# SAUSA300_2326 Transcription regulatory protein, Staphylococcus aureus

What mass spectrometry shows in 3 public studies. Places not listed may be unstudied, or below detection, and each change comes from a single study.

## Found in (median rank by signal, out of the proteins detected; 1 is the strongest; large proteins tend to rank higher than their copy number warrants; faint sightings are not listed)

cultured cells — no. 1000 of 1500 (1 study)

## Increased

500 µM 2,2-dipyridyl (6 h) vs untreated [Staphylococcus aureus USA300 LAC wild-type cells grown in TSB]: 1.9× (n=3)
6 µM L15 (5 h) vs DMSO [Staphylococcus aureus USA300 Lac (JE2) cells]: 1.6× (n=4)
growth on bovine serum vs growth on BHI [Staphylococcus aureus JE2 (MRSA) cultures grown on agar]: 2.2× (n=5)
growth in milk vs growth on BHI [Staphylococcus aureus JE2 (MRSA) cultures grown on agar]: 3.7× (n=5)
growth in milk vs growth on bovine serum [Staphylococcus aureus JE2 (MRSA) cultures grown on agar]: 1.8× (n=5)